# Homo sapiens PLD1 Phospholipase D1 (entries 1 to 169 of 338)

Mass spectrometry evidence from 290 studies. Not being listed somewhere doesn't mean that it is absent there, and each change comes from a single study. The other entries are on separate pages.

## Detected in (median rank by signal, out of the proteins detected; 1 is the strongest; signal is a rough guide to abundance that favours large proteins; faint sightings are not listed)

- testis | #360 of 2000 (1 study)
- saliva | #440 of 1000 (1 study)
- SK-MEL-2 cells | #1300 of 8000 (1 study)
- tonsil | #1100 of 5000 (1 study)
- Huh7 cells (Homo sapiens with SARS coronavirus) | #1300 of 6500 (1 study)
- organotypic epidermis | #1400 of 6700 (1 study)
- Hep3B2.1-7 cells | #1400 of 6600 (1 study)
- BT-20 cells | #1600 of 8100 (1 study)
- T2 cells | #1300 of 4700 (1 study)
- pancreas | #1500 of 6200 (1 study)
- Huh7 cells (Homo sapiens with MERS coronavirus) | #1600 of 6900 (1 study)
- SU.86.86 cells | #1800 of 7900 (1 study)
- endothelial cells | #1300 of 4300 (1 study)
- dermal microvascular endothelial cells | #1700 of 6500 (1 study)
- neutrophils | #1200 of 3100 (4 studies, 550 to 2200)
- head and neck squamous cell carcinoma tumor | #2100 of 9200 (1 study)
- blood neutrophils | #1300 of 3800 (9 studies, middle half 1100 to 1400)
- intestinal organoid monolayers (Homo sapiens with microbial community) | #1700 of 6300 (1 study)
- urothelial cells | #1900 of 7500 (1 study)
- urothelial cells (Homo sapiens with BK polyomavirus) | #1900 of 7500 (1 study)
- proximal tubular epithelial cells | #1800 of 6400 (1 study)
- HUVEC | #2000 of 6500 (5 studies, 1100 to 4300)
- iPSC-derived cardioids | #1700 of 4600 (1 study)
- monocyte-derived macrophages | #1600 of 4300 (3 studies, 1300 to 2800)
- esophagus | #1600 of 3900 (2 studies, 1100 to 2000)
- NCI-H1975 cells | #2300 of 7900 (1 study)
- A549-hACE2 cells | #2200 of 6700 (1 study)
- fibroblasts (Homo sapiens with Human betaherpesvirus 5) | #2200 of 6900 (1 study)
- dermal lymphatic endothelial cells | #1800 of 4600 (1 study)
- A431 cells | #2400 of 7900 (1 study)
- sputum | #1400 of 2600 (1 study)
- pancreatic islets | #1900 of 4700 (1 study)
- Huh7 cells | #2400 of 7500 (8 studies, middle half 1600 to 2500)
- A549-hACE2 cells (Homo sapiens with Severe acute respiratory syndrome coronavirus 2) | #2300 of 6700 (1 study)
- KM12L4a cells | #2100 of 5600 (1 study)
- renal proximal tubular epithelial cells | #2400 of 7500 (1 study)
- SK-MEL-147 cells | #2500 of 8000 (1 study)
- Huh7 cells (Homo sapiens with Severe acute respiratory syndrome coronavirus 2) | #2500 of 7600 (1 study)
- umbilical vein endothelial cells | #2200 of 5900 (3 studies, 2000 to 3500)
- placenta barrier model | #2400 of 7000 (1 study)
- renal proximal tubular epithelial cells (Homo sapiens with BK polyomavirus) | #2600 of 7500 (1 study)
- aortic endothelial cells | #2300 of 6100 (2 studies, 1900 to 2700)
- blood outgrowth endothelial cells | #2700 of 8300 (1 study)
- liver endothelial cells | #2800 of 8400 (1 study)
- nasal epithelium ALI culture | #2000 of 4300 (1 study)
- blood | #1800 of 3400 (1 study)
- kidney tubular epithelial cells | #3000 of 9200 (1 study)
- HepG2 cells | #2700 of 7400 (14 studies, middle half 2400 to 3500)
- A549 cells (Homo sapiens with Influenza A virus) | #3000 of 8800 (2 studies, 2500 to 3400)
- lentoid bodies | #3000 of 8700 (1 study)
- cardiac endothelial cells | #2900 of 8400 (1 study)
- 143B cells | #2100 of 4500 (1 study)
- K562 cells | #2600 of 6600 (10 studies, middle half 1900 to 3200)
- craniopharyngioma | #2300 of 5300 (1 study)
- kidney endothelial cells | #3000 of 8500 (1 study)
- CA1 region of hippocampus | #2400 of 5300 (1 study)
- A549-ACE2 cells | #2600 of 6300 (1 study)
- nasal epithelium ALI culture (Homo sapiens with Severe acute respiratory syndrome coronavirus 2) | #2200 of 4300 (1 study)
- SNU-423 cells | #2700 of 6600 (1 study)
- A549 cells (Homo sapiens with Simian adenovirus Y25 with Severe acute respiratory syndrome coronavirus 2) | #2700 of 6400 (1 study)
- hippocampus | #2400 of 5300 (1 study)
- skin organoid epidermis | #2800 of 7100 (1 study)
- lung endothelial cells | #3100 of 8500 (1 study)
- iPSC-derived endothelial cells | #2800 of 6700 (1 study)
- SK-MEL-28 cells | #3500 of 11000 (1 study)
- A549-ACE2 cells (Homo sapiens with Severe acute respiratory syndrome coronavirus 2) | #2700 of 6300 (1 study)
- Caco-2 cells (Homo sapiens with Severe acute respiratory syndrome coronavirus 2) | #2500 of 5200 (1 study)
- synovial membrane | #2900 of 7000 (1 study)
- pelvis bone marrow | #2600 of 5500 (1 study)
- low-density neutrophils | #2000 of 3200 (1 study)
- pancreatic stroma | #2600 of 5300 (1 study)
- AML cells | #2700 of 6000 (1 study)
- entorhinal cortex | #2500 of 4800 (1 study)
- vertebra bone marrow | #2600 of 5400 (1 study)
- skin mast cells | #1900 of 2900 (1 study)
- white matter | #3000 of 6900 (1 study)
- liver sinusoidal endothelial cells | #3000 of 6800 (1 study)
- microglia | #3100 of 7200 (1 study)
- LPS141 cells | #3400 of 8200 (1 study)
- urothelial tumoroids | #2300 of 3800 (1 study)
- pancreatic duct-like organoids | #2700 of 5200 (2 studies)
- RS4;11 cells | #2800 of 5800 (1 study)
- PANC-1 cells | #3400 of 8400 (1 study)
- epidermis of skin equivalent | #2300 of 3700 (1 study)
- SD-1 cells | #2800 of 5700 (1 study)
- coronary artery smooth muscle cells | #2400 of 4000 (1 study)
- iPSC-derived macrophages | #3600 of 9100 (1 study)
- colon goblet cells | #3100 of 6800 (1 study)
- U-937 cells | #3100 of 6500 (2 studies, 2500 to 3600)
- HFFF-TERT fibroblasts (Homo sapiens with human cytomegalovirus) | #3200 of 7300 (1 study)
- exocrine pancreas parenchyma | #2900 of 5900 (1 study)
- ARPE-19 cells | #3500 of 8300 (1 study)
- Kasumi-1 cells | #2700 of 5200 (2 studies, 2400 to 3100)
- brain endothelial cells | #3500 of 8500 (1 study)
- PC-3 cells | #3600 of 9000 (1 study)
- fibroblasts | #3200 of 7000 (2 studies, 2100 to 4400)
- bronchoalveolar lavage fluid | #2600 of 4600 (1 study)
- HFFF2 cells | #3200 of 6700 (1 study)
- HepAD38 cells | #2600 of 4400 (1 study)
- hCMEC/D3 cells | #2300 of 3200 (1 study)
- endothelial colony forming cells | #3600 of 8300 (1 study)
- valve interstitial cells | #3500 of 7600 (1 study)
- peripheral blood AML blasts | #3000 of 5500 (1 study)
- urothelial tumor cells | #2400 of 3700 (1 study)
- keratinocytes | #2600 of 4300 (1 study)
- LS1034 cells | #3600 of 7900 (1 study)
- thoracic aorta | #3300 of 6800 (1 study)
- VL-17A cells | #3200 of 6100 (1 study)
- BT40 cells | #2800 of 4600 (1 study)
- HCCLM3 cells | #3100 of 5800 (1 study)
- KM12SM cells | #3400 of 6700 (1 study)
- DKFZ-BT66 cells | #3100 of 5700 (1 study)
- DKFZ-BT40 cells | #3100 of 5600 (1 study)
- pericytes | #3400 of 6500 (1 study)
- SKM-1 cells | #3200 of 6000 (1 study)
- DAOY cells | #3500 of 7000 (1 study)
- MelJuSo cells | #3400 of 6700 (1 study)
- KYSE-270 cells | #3900 of 8300 (1 study)
- brain microvascular endothelial cells | #3500 of 6500 (2 studies, 2900 to 4100)
- prefrontal cortex | #4000 of 8500 (1 study)
- vertebra | #3300 of 5700 (1 study)
- colorectal cancer organoids | #3400 of 6300 (2 studies, 3300 to 3600)
- iPSC-derived astrocytes | #3600 of 6900 (2 studies, 3500 to 3600)
- Calu-3 cells (Homo sapiens with Severe acute respiratory syndrome coronavirus 2) | #3700 of 7400 (1 study)
- peripheral blood leukemia cells | #3200 of 5600 (3 studies, 2900 to 3800)
- TEX cells | #3600 of 6800 (1 study)
- A549 cells | #3800 of 7400 (15 studies, middle half 2900 to 4300)
- KM12 cells | #3300 of 5500 (2 studies, 2300 to 4200)
- GAMG cells | #3700 of 7000 (2 studies, 2600 to 4800)
- bronchial epithelial cells (Homo sapiens with Severe acute respiratory syndrome coronavirus 2) | #3200 of 5400 (1 study)
- NCI-H2030 cells | #3300 of 5600 (2 studies, 2800 to 3800)
- transplanted colon organoids | #3600 of 6700 (1 study)
- bronchial epithelial cells (Homo sapiens with Severe acute respiratory syndrome-related coronavirus) | #3300 of 5400 (1 study)
- U-87 MG cells | #3800 of 7400 (3 studies, 1200 to 4400)
- pericytes (Homo sapiens with Human immunodeficiency virus 1 with Severe acute respiratory syndrome coronavirus 2) | #3600 of 6500 (1 study)
- skull | #3200 of 5100 (1 study)
- cardiac organoids | #3600 of 6600 (1 study)
- MDA-MB-231 cells | #4100 of 8200 (6 studies, 3500 to 5800)
- N/TERT-1 keratinocytes | #3700 of 6900 (1 study)
- lung microvascular endothelial cells | #3100 of 4600 (1 study)
- right atrium | #3300 of 5200 (1 study)
- pericytes (Homo sapiens with Severe acute respiratory syndrome coronavirus 2) | #3700 of 6500 (1 study)
- granulosa cells | #3100 of 4600 (1 study)
- HFFF2 cells (Homo sapiens with Human betaherpesvirus 5) | #3800 of 6800 (1 study)
- U2OS cells | #4100 of 8000 (3 studies, 3000 to 5700)
- mesangial cells | #3800 of 6800 (1 study)
- AML blasts | #3500 of 5800 (2 studies)
- substantia nigra | #3400 of 5200 (1 study)
- pancreatic tumor | #4200 of 8200 (2 studies, 3800 to 4600)
- NB4 cells | #3600 of 6000 (1 study)
- OCI-AML5 cells | #3600 of 5900 (1 study)
- choroid plexus organoids | #3700 of 6300 (1 study)
- astrocytes (Homo sapiens with Human immunodeficiency virus 1 with Severe acute respiratory syndrome coronavirus 2) | #3500 of 5600 (1 study)
- bile duct | #3200 of 4600 (1 study)
- HaCaT cells (Homo sapiens with Human alphaherpesvirus 1) | #3600 of 5800 (1 study)
- mesenchymal stem cells | #3900 of 6900 (2 studies, 3500 to 4300)
- astrocytes (Homo sapiens with Severe acute respiratory syndrome coronavirus 2) | #3600 of 5600 (1 study)
- liver | #3700 of 6100 (3 studies, 2800 to 4000)
- THP-1 cells | #3800 of 6100 (3 studies, 910 to 3900)
- bronchial epithelial cells | #3600 of 5500 (1 study)
- pelvis | #3600 of 5400 (1 study)
- colorectal tumor | #4900 of 10000 (1 study)
- AsPC-1 cells | #4000 of 6700 (1 study)
- 293T cells | #4300 of 7600 (1 study)
- MCF7 cells | #4000 of 6400 (5 studies, 980 to 4700)
- HaCaT cells | #4200 of 7100 (4 studies, 2300 to 5600)
- enteroids | #4000 of 6300 (1 study)
- 293T cells (Homo sapiens with Severe acute respiratory syndrome coronavirus 2) | #4400 of 7600 (1 study)
- Ewing sarcoma cells | #4300 of 7300 (1 study)